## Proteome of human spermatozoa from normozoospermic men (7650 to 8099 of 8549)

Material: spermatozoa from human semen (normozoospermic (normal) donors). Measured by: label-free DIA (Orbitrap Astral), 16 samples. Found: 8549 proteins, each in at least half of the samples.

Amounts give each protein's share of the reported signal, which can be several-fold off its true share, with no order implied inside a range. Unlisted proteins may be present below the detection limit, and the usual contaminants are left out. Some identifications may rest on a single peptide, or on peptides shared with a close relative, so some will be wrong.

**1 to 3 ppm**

| Symbol | Name |
| --- | --- |
| ABCD4 | Lysosomal cobalamin transporter ABCD4 |
| ABHD3 | Phospholipase ABHD3 |
| ACAP1 | Arf-GAP with coiled-coil, ANK repeat and PH domain-containing protein 1 |
| ACTRT1 | Actin-related protein T1 |
| ADPRH | ADP-ribosylhydrolase ARH1 |
| AKAP8L | A-kinase anchor protein 8-like |
| ALDH1B1 | Aldehyde dehydrogenase X, mitochondrial |
| AMER2 | APC membrane recruitment protein 2 |
| AMN | Protein amnionless |
| ANAPC10 | Anaphase-promoting complex subunit 10 |
| ANKH | Mineralization regulator ANKH |
| ANKRD7 | Ankyrin repeat domain-containing protein 7 |
| ANKS3 | Ankyrin repeat and SAM domain-containing protein 3 |
| ANXA8/ANXA8L1 | Annexin A8 |
| AP1AR | AP-1 complex-associated regulatory protein |
| ARHGAP10 | Rho GTPase-activating protein 10 |
| ARHGAP25 | Rho GTPase-activating protein 25 |
| ARHGAP32 | Rho GTPase-activating protein 32 |
| ARHGAP45 | Rho GTPase-activating protein 45 |
| ARHGEF28 | Rho guanine nucleotide exchange factor 28 |
| ARHGEF35 | Rho guanine nucleotide exchange factor 35 |
| ARL14EP | ARL14 effector protein |
| ARMCX5 | Armadillo repeat-containing X-linked protein 5 |
| ARSG | Arylsulfatase G |
| ARSK | Arylsulfatase K |
| ASB5 | Ankyrin repeat and SOCS box protein 5 |
| ASIP | Agouti-signaling protein |
| ATP6V0D2 | V-type proton ATPase subunit d 2 |
| B3GLCT | Beta-1,3-glucosyltransferase |
| BAZ1A | Bromodomain adjacent to zinc finger domain protein 1A |
| BCKDK | Branched-chain alpha-ketoacid dehydrogenase kinase |
| BCL2 | Apoptosis regulator Bcl-2 |
| BLOC1S3 | Biogenesis of lysosome-related organelles complex 1 subunit 3 |
| BMERB1 | bMERB domain-containing protein 1 |
| BMP7 | Bone morphogenetic protein 7 |
| BPIFB2 | BPI fold-containing family B member 2 |
| BRD8 | Bromodomain-containing protein 8 |
| BRIX1 | Ribosome biogenesis protein BRX1 homolog |
| BTAF1 | TATA-binding protein-associated factor 172 |
| C11orf52 | Uncharacterized protein C11orf52 |
| CAMSAP3 | Calmodulin-regulated spectrin-associated protein 3 |
| CBLC | E3 ubiquitin-protein ligase CBL-C |
| CBS | Cystathionine beta-synthase |
| CBX5 | Chromobox protein homolog 5 |
| CC2D2A | Coiled-coil and C2 domain-containing protein 2A |
| CCDC13 | Coiled-coil domain-containing protein 13 |
| CCDC170 | Coiled-coil domain-containing protein 170 |
| CCDC30 | Coiled-coil domain-containing protein 30 |
| CCDC51 | Mitochondrial potassium channel |
| CCDC74B | Coiled-coil domain-containing protein 74B |
| CD302 | CD302 antigen |
| CDC14C | Dual specificity protein phosphatase CDC14C |
| CDC42EP4 | Cdc42 effector protein 4 |
| CDIN1 | CDAN1-interacting nuclease 1 |
| CDNF | Cerebral dopamine neurotrophic factor |
| CELSR2 | Cadherin EGF LAG seven-pass G-type receptor 2 |
| CEP164 | Centrosomal protein of 164 kDa |
| CEP170B | Centrosomal protein of 170 kDa protein B |
| CERS5 | Ceramide synthase 5 |
| CGREF1 | Cell growth regulator with EF hand domain protein 1 |
| CHD1L | Chromodomain-helicase-DNA-binding protein 1-like |
| CILP2 | Cartilage intermediate layer protein 2 |
| CIT | Citron Rho-interacting kinase |
| CLDN2 | Claudin-2 |
| CLN3 | Battenin |
| CNTRL | Centriolin |
| COCH | Cochlin |
| COL14A1 | Collagen alpha-1(XIV) chain |
| COL6A1 | Collagen alpha-1(VI) chain |
| CORO6 | Coronin-6 |
| CPSF4 | Cleavage and polyadenylation specificity factor subunit 4 |
| CROCC | Rootletin |
| CSGALNACT1 | Chondroitin sulfate N-acetylgalactosaminyltransferase 1 |
| CSTF1 | Cleavage stimulation factor subunit 1 |
| CTDSPL | CTD small phosphatase-like protein |
| CTNNA2 | Catenin alpha-2 |
| CWC22 | Pre-mRNA-splicing factor CWC22 homolog |
| CWF19L1 | CWF19-like protein 1 |
| CYP7B1 | Cytochrome P450 7B1 |
| DAB2 | Disabled homolog 2 |
| DAB2IP | Disabled homolog 2-interacting protein |
| DAZ2/DAZ4/DAZ1/… | Deleted in azoospermia protein 2 |
| DCP2 | m7GpppN-mRNA hydrolase |
| DCUN1D3 | DCN1-like protein 3 |
| DDX18 | ATP-dependent RNA helicase DDX18 |
| DEFB1 | Beta-defensin 1 |
| DEPDC5 | GATOR1 complex protein DEPDC5 |
| DES | Desmin |
| DGKZ | Diacylglycerol kinase zeta |
| DHX38 | Pre-mRNA-splicing factor ATP-dependent RNA helicase PRP16 |
| DMBT1 | Scavenger receptor cysteine-rich domain-containing protein DMBT1 |
| DMC1 | Meiotic recombination protein DMC1/LIM15 homolog |
| DNAAF2 | Protein kintoun |
| DNAH5 | Dynein axonemal heavy chain 5 |
| DNAJB14 | DnaJ homolog subfamily B member 14 |
| DOCK4 | Dedicator of cytokinesis protein 4 |
| DSG3 | Desmoglein-3 |
| DSTYK | Dual serine/threonine and tyrosine protein kinase |
| DUOX2 | Dual oxidase 2 |
| DYRK1B | Dual specificity tyrosine-phosphorylation-regulated kinase 1B |
| ECHDC2 | Enoyl-CoA hydratase domain-containing protein 2, mitochondrial |
| EFCAB7 | EF-hand calcium-binding domain-containing protein 7 |
| EGFR | Epidermal growth factor receptor |
| ELMO1 | Engulfment and cell motility protein 1 |
| EMILIN2 | EMILIN-2 |
| ENDOV | Endonuclease V |
| EPB41 | Protein 4.1 |
| ERAP2 | Endoplasmic reticulum aminopeptidase 2 |
| ERV3-1 | Endogenous retrovirus group 3 member 1 Env polyprotein |
| ERVK-18 | Endogenous retrovirus group K member 18 Pro protein |
| EXD2 | Exonuclease 3'-5' domain-containing protein 2 |
| EXOSC5 | Exosome complex component RRP46 |
| EXOSC9 | Exosome complex component RRP45 |
| EXT1 | Exostosin-1 |
| FABP12 | Fatty acid-binding protein 12 |
| FAM120C | Constitutive coactivator of PPAR-gamma-like protein 2 |
| FAM20B | Glycosaminoglycan xylosylkinase |
| FAM221A | Protein FAM221A |
| FAR1 | Fatty acyl-CoA reductase 1 |
| FBN2 | Fibrillin-2 |
| FEM1B | Protein fem-1 homolog B |
| FHL2 | Four and a half LIM domains protein 2 |
| FIP1L1 | Pre-mRNA 3'-end-processing factor FIP1 |
| FNDC3B | Fibronectin type III domain-containing protein 3B |
| FOXO3 | Forkhead box protein O3 |
| FOXRED2 | FAD-dependent oxidoreductase domain-containing protein 2 |
| FUT2 | Galactoside alpha-(1,2)-fucosyltransferase 2 |
| GALNT10 | Polypeptide N-acetylgalactosaminyltransferase 10 |
| GARNL3 | GTPase-activating Rap/Ran-GAP domain-like protein 3 |
| GAS7 | Growth arrest-specific protein 7 |
| GATM | Glycine amidinotransferase, mitochondrial |
| GDPD3 | Lysophospholipase D GDPD3 |
| GFRA1 | GDNF family receptor alpha-1 |
| GLUD2 | Glutamate dehydrogenase 2, mitochondrial |
| GLYATL1B | Putative glycine N-acyltransferase-like protein 1B |
| GNA15 | Guanine nucleotide-binding protein subunit alpha-15 |
| GNPTAB | N-acetylglucosamine-1-phosphotransferase subunits alpha/beta |
| GON4L | GON-4-like protein |
| GPAT3 | Glycerol-3-phosphate acyltransferase 3 |
| GPLD1 | Phosphatidylinositol-glycan-specific phospholipase D |
| GPM6A | Neuronal membrane glycoprotein M6-a |
| GPR180 | Integral membrane protein GPR180 |
| GRAMD1C | Protein Aster-C |
| GRAMD2B | GRAM domain-containing protein 2B |
| GREM2 | Gremlin-2 |
| GTSF1 | Gametocyte-specific factor 1 |
| H1-10 | Histone H1.10 |
| HAAO | 3-hydroxyanthranilate 3,4-dioxygenase |
| HAPLN3 | Hyaluronan and proteoglycan link protein 3 |
| HARBI1 | Putative nuclease HARBI1 |
| HAUS6 | HAUS augmin-like complex subunit 6 |
| HDAC4 | Histone deacetylase 4 |
| HDGF | Hepatoma-derived growth factor |
| HDGFL3 | Hepatoma-derived growth factor-related protein 3 |
| HEATR1 | HEAT repeat-containing protein 1 |
| HGSNAT | Heparan-alpha-glucosaminide N-acetyltransferase |
| HLA-DQB1 | HLA class II histocompatibility antigen, DQ beta 1 chain |
| HOMER2 | Homer protein homolog 2 |
| HPD | 4-hydroxyphenylpyruvate dioxygenase |
| HPS4 | BLOC-3 complex member HPS4 |
| HPS5 | BLOC-2 complex member HPS5 |
| HTRA4 | Serine protease HTRA4 |
| HYAL2 | Hyaluronidase-2 |
| IDS | Iduronate 2-sulfatase |
| IFI35 | Interferon-induced 35 kDa protein |
| IGHG3 | Immunoglobulin heavy constant gamma 3 |
| IGHV3-7 | Immunoglobulin heavy variable 3-7 |
| IGSF10 | Immunoglobulin superfamily member 10 |
| IL17RC | Interleukin-17 receptor C |
| IL20RA | Interleukin-20 receptor subunit alpha |
| INTS2 | Integrator complex subunit 2 |
| INTS3 | Integrator complex subunit 3 |
| INTS7 | Integrator complex subunit 7 |
| IRS1 | Insulin receptor substrate 1 |
| ITGA2 | Integrin alpha-2 |
| ITGB4 | Integrin beta-4 |
| ITSN2 | Intersectin-2 |
| JAK2 | Tyrosine-protein kinase JAK2 |
| KAT8 | Histone acetyltransferase KAT8 |
| KIAA1217 | Sickle tail protein homolog |
| KIF5A | Kinesin heavy chain isoform 5A |
| KLK10 | Kallikrein-10 |
| KPTN | KICSTOR complex protein kaptin |
| LAMC2 | Laminin subunit gamma-2 |
| LARGE2 | Xylosyl- and glucuronyltransferase LARGE2 |
| LARP6 | La-related protein 6 |
| LCA5 | Lebercilin |
| LCA5L | Lebercilin-like protein |
| LIG4 | DNA ligase 4 |
| LILRB2 | Leukocyte immunoglobulin-like receptor subfamily B member 2 |
| LIPH | Lipase member H |
| LLGL2 | LLGL scribble cell polarity complex component 2 |
| LMBR1L | Protein LMBR1L |
| LNX1 | E3 ubiquitin-protein ligase LNX |
| LPIN3 | Phosphatidate phosphatase LPIN3 |
| LRR1 | Leucine-rich repeat protein 1 |
| LRRC25 | Leucine-rich repeat-containing protein 25 |
| LRRC58 | Leucine-rich repeat-containing protein 58 |
| LSP1 | Lymphocyte-specific protein 1 |
| LTB4R | Leukotriene B4 receptor 1 |
| LTBP2 | Latent-transforming growth factor beta-binding protein 2 |
| LYPD3 | Ly6/PLAUR domain-containing protein 3 |
| LYPD6B | Ly6/PLAUR domain-containing protein 6B |
| MAD2L1BP | MAD2L1-binding protein |
| MAGEB2 | Melanoma-associated antigen B2 |
| MAP3K3 | Mitogen-activated protein kinase kinase kinase 3 |
| MAP7D3 | MAP7 domain-containing protein 3 |
| MAPDA | N6-Methyl-AMP deaminase |
| MAPK11 | Mitogen-activated protein kinase 11 |
| MARCKSL1 | MARCKS-related protein |
| MATN3 | Matrilin-3 |
| MCF2L | Guanine nucleotide exchange factor DBS |
| MED14 | Mediator of RNA polymerase II transcription subunit 14 |
| MED23 | Mediator of RNA polymerase II transcription subunit 23 |
| MED4 | Mediator of RNA polymerase II transcription subunit 4 |
| METRNL | Meteorin-like protein |
| METTL25 | Probable methyltransferase-like protein 25 |
| MFSD14A | Hippocampus abundant transcript 1 protein |
| MGAT4A | Alpha-1,3-mannosyl-glycoprotein 4-beta-N-acetylglucosaminyltransferase A |
| MIF4GD | MIF4G domain-containing protein |
| MLX | Max-like protein X |
| MORF4L1 | Mortality factor 4-like protein 1 |
| MPG | DNA-3-methyladenine glycosylase |
| MPHOSPH8 | M-phase phosphoprotein 8 |
| MPP7 | MAGUK p55 subfamily member 7 |
| MRPL11 | Large ribosomal subunit protein uL11m |
| MRPL13 | Large ribosomal subunit protein uL13m |
| MRPL16 | Large ribosomal subunit protein uL16m |
| MRPL21 | Large ribosomal subunit protein bL21m |
| MRPL3 | Large ribosomal subunit protein uL3m |
| MRPL47 | Large ribosomal subunit protein uL29m |
| MRPL48 | Large ribosomal subunit protein mL48 |
| MRPS11 | Small ribosomal subunit protein uS11m |
| MRPS14 | Small ribosomal subunit protein uS14m |
| MRTFA | Myocardin-related transcription factor A |
| MRTO4 | mRNA turnover protein 4 homolog |
| MT2A/MT1A/MT1G/… | Metallothionein-2 |
| MTA1 | Metastasis-associated protein MTA1 |
| MTCL3 | Microtubule cross-linking factor 3 |
| MUC12 | Mucin-12 |
| MYL9 | Myosin regulatory light polypeptide 9 |
| NAPB | Beta-soluble NSF attachment protein |
| NELFA | Negative elongation factor A |
| NFASC | Neurofascin |
| NFX1 | Transcriptional repressor NF-X1 |
| NIPAL2 | NIPA-like protein 2 |
| NIPSNAP3B | Protein NipSnap homolog 3B |
| NLE1 | Notchless protein homolog 1 |
| NOC2L | Nucleolar complex protein 2 homolog |
| NOSIP | Nitric oxide synthase-interacting protein |
| NOXA1 | NADPH oxidase activator 1 |
| NPL | N-acetylneuraminate lyase |
| NPY | Pro-neuropeptide Y |
| NRSN2 | Neurensin-2 |
| NSMAF | Protein FAN |
| NSMCE3 | Non-structural maintenance of chromosomes element 3 homolog |
| OGDHL | 2-oxoglutarate dehydrogenase-like, mitochondrial |
| OIP5 | Protein Mis18-beta |
| OSGIN1 | Oxidative stress-induced growth inhibitor 1 |
| OTOG | Otogelin |
| PABPC1L2A | Polyadenylate-binding protein 1-like 2 |
| PABPC3 | Polyadenylate-binding protein 3 |
| PACRGL | PACRG-like protein |
| PADI4 | Protein-arginine deiminase type-4 |
| PALM3 | Paralemmin-3 |
| PALMD | Palmdelphin |
| PCMTD2 | Protein-L-isoaspartate O-methyltransferase domain-containing protein 2 |
| PDLIM4 | PDZ and LIM domain protein 4 |
| PECR | Peroxisomal trans-2-enoyl-CoA reductase |
| PENK | Proenkephalin-A |
| PFKFB3 | 6-phosphofructo-2-kinase/fructose-2,6-bisphosphatase 3 |
| PI3 | Elafin |
| PI4KB | Phosphatidylinositol 4-kinase beta |
| PIGP | Phosphatidylinositol N-acetylglucosaminyltransferase subunit P |
| PIK3C2G | Phosphatidylinositol 3-kinase C2 domain-containing subunit gamma |
| PITPNC1 | Cytoplasmic phosphatidylinositol transfer protein 1 |
| PITPNM2 | Membrane-associated phosphatidylinositol transfer protein 2 |
| PKP2 | Plakophilin-2 |
| PKP3 | Plakophilin-3 |
| PKP4 | Plakophilin-4 |
| PLAC8L1 | PLAC8-like protein 1 |
| PLEK | Pleckstrin |
| PLEKHG4 | Puratrophin-1 |
| PLSCR3 | Phospholipid scramblase 3 |
| PLXNA2 | Plexin-A2 |
| PLXNC1 | Plexin-C1 |
| PNKP | Bifunctional polynucleotide phosphatase/kinase |
| PNMA1 | Paraneoplastic antigen Ma1 |
| PNO1 | RNA-binding protein PNO1 |
| POLB | DNA polymerase beta |
| POLR3E | DNA-directed RNA polymerase III subunit RPC5 |
| POTEM/POTEH/POTEG | Putative POTE ankyrin domain family member M |
| PPP1R35 | Protein phosphatase 1 regulatory subunit 35 |
| PPP4R3C | Protein PPP4R3C |
| PPWD1 | Peptidylprolyl isomerase domain and WD repeat-containing protein 1 |
| PRG3 | Proteoglycan 3 |
| PRMT8 | Protein arginine N-methyltransferase 8 |
| PTK6 | Protein-tyrosine kinase 6 |
| PTK7 | Inactive tyrosine-protein kinase 7 |
| PTPRN2 | Receptor-type tyrosine-protein phosphatase N2 |
| PTS | 6-pyruvoyl tetrahydrobiopterin synthase |
| PXDC1 | PX domain-containing protein 1 |
| R3HDM2 | R3H domain-containing protein 2 |
| RAB11FIP2 | Rab11 family-interacting protein 2 |
| RAB33A | Ras-related protein Rab-33A |
| RAB37 | Ras-related protein Rab-37 |
| RAB40C | Ras-related protein Rab-40C |
| RAD51B | DNA repair protein RAD51 homolog 2 |
| RAI14 | Ankycorbin |
| RASAL2 | Ras GTPase-activating protein nGAP |
| RASSF5 | Ras association domain-containing protein 5 |
| RAVER1 | Ribonucleoprotein PTB-binding 1 |
| RB1 | Retinoblastoma-associated protein |
| RBM4 | RNA-binding protein 4 |
| RBM44 | RNA-binding protein 44 |
| RBM5 | RNA-binding protein 5 |
| RBP4 | Retinol-binding protein 4 |
| RCBTB1 | RCC1 and BTB domain-containing protein 1 |
| RCN3 | Reticulocalbin-3 |
| RGL3 | Ral guanine nucleotide dissociation stimulator-like 3 |
| RGS3 | Regulator of G-protein signaling 3 |
| RHOF | Rho-related GTP-binding protein RhoF |
| RIN2 | Ras and Rab interactor 2 |
| RIPK3 | Receptor-interacting serine/threonine-protein kinase 3 |
| RNF148 | RING finger protein 148 |
| RNF149 | E3 ubiquitin-protein ligase RNF149 |
| RNPEPL1 | Aminopeptidase RNPEPL1 |
| RPL39/RPL39P5 | Large ribosomal subunit protein eL39 |
| RPS6KA2 | Ribosomal protein S6 kinase alpha-2 |
| RTF1 | RNA polymerase-associated protein RTF1 homolog |
| SAMD4A | Protein Smaug homolog 1 |
| SAMD9 | Sterile alpha motif domain-containing protein 9 |
| SCAI | Protein SCAI |
| SDCBP2 | Syntenin-2 |
| SDR9C7 | Short-chain dehydrogenase/reductase family 9C member 7 |
| SECISBP2 | Selenocysteine insertion sequence-binding protein 2 |
| SECISBP2L | Selenocysteine insertion sequence-binding protein 2-like |
| SELENOM | Selenoprotein M |
| SENP2 | Sentrin-specific protease 2 |
| SENP3 | Sentrin-specific protease 3 |
| SF1 | Splicing factor 1 |
| SF3A2 | Splicing factor 3A subunit 2 |
| SFRP2 | Secreted frizzled-related protein 2 |
| SGF29 | SAGA-associated factor 29 |
| SH3RF2 | E3 ubiquitin-protein ligase SH3RF2 |
| SIRT1 | NAD-dependent protein deacetylase sirtuin-1 |
| SKAP2 | Src kinase-associated phosphoprotein 2 |
| SLC10A7 | Sodium/bile acid cotransporter 7 |
| SLC1A1 | Excitatory amino acid transporter 3 |
| SLC22A23 | Solute carrier family 22 member 23 |
| SLC22A5 | Organic cation/carnitine transporter 2 |
| SLC29A3 | Equilibrative nucleoside transporter 3 |
| SLC35B3 | Adenosine 3'-phospho 5'-phosphosulfate transporter 2 |
| SLC35D1 | Nucleotide sugar transporter SLC35D1 |
| SLC35F5 | Solute carrier family 35 member F5 |
| SLC4A10 | Sodium-driven chloride bicarbonate exchanger |
| SLC4A7 | Sodium bicarbonate cotransporter 3 |
| SLC5A12 | Sodium-coupled monocarboxylate transporter 2 |
| SLC9A7 | Sodium/hydrogen exchanger 7 |
| SLC9A8 | Sodium/hydrogen exchanger 8 |
| SLC9A9 | Sodium/hydrogen exchanger 9 |
| SLCO4C1 | Solute carrier organic anion transporter family member 4C1 |
| SMARCD2 | SWI/SNF-related matrix-associated actin-dependent regulator of chromatin subfamily D member 2 |
| SMARCE1 | SWI/SNF-related matrix-associated actin-dependent regulator of chromatin subfamily E member 1 |
| SMG1 | Serine/threonine-protein kinase SMG1 |
| SMURF2 | E3 ubiquitin-protein ligase SMURF2 |
| SNRK | SNF-related serine/threonine-protein kinase |
| SNX21 | Sorting nexin-21 |
| SNX22 | Sorting nexin-22 |
| SNX24 | Sorting nexin-24 |
| SOCS2 | Suppressor of cytokine signaling 2 |
| SP140 | Nuclear body protein SP140 |
| SPIN1 | Spindlin-1 |
| SPP1 | Osteopontin |
| SREBF1 | Sterol regulatory element-binding protein 1 |
| STAU2 | Double-stranded RNA-binding protein Staufen homolog 2 |
| STEAP3 | Metalloreductase STEAP3 |
| SULT1A2 | Sulfotransferase 1A2 |
| SWSAP1 | ATPase SWSAP1 |
| SYCE2 | Synaptonemal complex central element protein 2 |
| SYCP2 | Synaptonemal complex protein 2 |
| SYT17 | Synaptotagmin-17 |
| TAB2 | TGF-beta-activated kinase 1 and MAP3K7-binding protein 2 |
| TACC3 | Transforming acidic coiled-coil-containing protein 3 |
| TAF7L | Transcription initiation factor TFIID subunit 7-like |
| TAF9/TAF9B | Transcription initiation factor TFIID subunit 9 |
| TANK | TRAF family member-associated NF-kappa-B activator |
| TAS2R40 | Taste receptor type 2 member 40 |
| TBL3 | Transducin beta-like protein 3 |
| TBPL1 | TATA box-binding protein-like 1 |
| TBRG4 | FAST kinase domain-containing protein 4 |
| TCOF1 | Treacle protein |
| TDRD9 | ATP-dependent RNA helicase TDRD9 |
| TEPSIN | AP-4 complex accessory subunit Tepsin |
| TGFB3 | Transforming growth factor beta-3 proprotein |
| TGS1 | Trimethylguanosine synthase |
| THBS3 | Thrombospondin-3 |
| THEMIS2 | Protein THEMIS2 |
| THOC1 | THO complex subunit 1 |
| THOC2 | THO complex subunit 2 |
| TLR3 | Toll-like receptor 3 |
| TM2D2 | TM2 domain-containing protein 2 |
| TMA16 | Translation machinery-associated protein 16 |
| TMCO3 | Transmembrane and coiled-coil domain-containing protein 3 |
| TMEM121B | Transmembrane protein 121B |
| TMEM131 | Transmembrane protein 131 |
| TMEM176B | Transmembrane protein 176B |
| TMEM183A | Transmembrane protein 183A |
| TMEM234 | Transmembrane protein 234 |
| TMEM260 | Protein O-mannosyl-transferase TMEM260 |
| TMEM41B | Transmembrane protein 41B |
| TMEM62 | Transmembrane protein 62 |
| TMLHE | Trimethyllysine dioxygenase, mitochondrial |
| TNS3 | Tensin-3 |
| TOP3B | DNA topoisomerase 3-beta-1 |
| TP53BP1 | TP53-binding protein 1 |
| TRAF1 | TNF receptor-associated factor 1 |
| TRIM46 | Tripartite motif-containing protein 46 |
| TRIM66 | Tripartite motif-containing protein 66 |
| TRIOBP | TRIO and F-actin-binding protein |
| TRMT1L | tRNA (guanine(27)-N(2))-dimethyltransferase |
| TRPC4AP | Short transient receptor potential channel 4-associated protein |
| TSPAN33 | Tetraspanin-33 |
| TSPYL1 | Testis-specific Y-encoded-like protein 1 |
| TTC9 | Tetratricopeptide repeat protein 9A |
| TTLL2 | Probable tubulin polyglutamylase TTLL2 |
| TTYH3 | Protein tweety homolog 3 |
| TUBB8B | Tubulin beta 8B |
| TUBE1 | Tubulin epsilon chain |
| UBE2S | Ubiquitin-conjugating enzyme E2 S |
| UBQLN2 | Ubiquilin-2 |
| UBXN7 | UBX domain-containing protein 7 |
| UMAD1 | UBAP1-MVB12-associated (UMA)-domain containing protein 1 |
| UNC13D | Protein unc-13 homolog D |
| UNG | Uracil-DNA glycosylase |
| UQCC1 | Ubiquinol-cytochrome c reductase complex assembly factor 1 |
| USP39 | Ubiquitin carboxyl-terminal hydrolase 39 |
| WDFY2 | WD repeat and FYVE domain-containing protein 2 |
| WDFY4 | WD repeat- and FYVE domain-containing protein 4 |
| WDR53 | WD repeat-containing protein 53 |
| YBX3 | Y-box-binding protein 3 |
| YTHDF1 | YTH domain-containing family protein 1 |
| ZC3HC1 | Zinc finger C3HC-type protein 1 |
| ZCCHC3 | Zinc finger CCHC domain-containing protein 3 |
| ZFYVE19 | Abscission/NoCut checkpoint regulator |
| ZFYVE26 | Zinc finger FYVE domain-containing protein 26 |
| ZKSCAN2 | Zinc finger protein with KRAB and SCAN domains 2 |
| ZNF207 | BUB3-interacting and GLEBS motif-containing protein ZNF207 |
| ZNF638 | Zinc finger protein 638 |
| ZWILCH | Protein zwilch homolog |